**VIT_12s0057g01310 O-fucosyltransferase family protein in Vitis vinifera [F6HHQ8]**

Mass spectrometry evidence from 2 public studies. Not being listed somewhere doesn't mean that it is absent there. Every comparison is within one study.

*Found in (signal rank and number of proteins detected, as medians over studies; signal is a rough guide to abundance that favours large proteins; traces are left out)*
- leaf petiole | #900 of 3900 (1 study)
- leaf petiole (Vitis vinifera with Grapevine red blotch virus) | #1300 of 4000 (1 study)
- berry mesocarp | #890 of 1400 (1 study)

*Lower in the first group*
- berry mesocarp of Niagara Rosada grapevine | veraison vs pre-veraison | quantified only in Pre-veraison (n=3)
- berry mesocarp of Niagara Rosada grapevine | post-veraison vs pre-veraison | quantified only in Pre-veraison (n=3)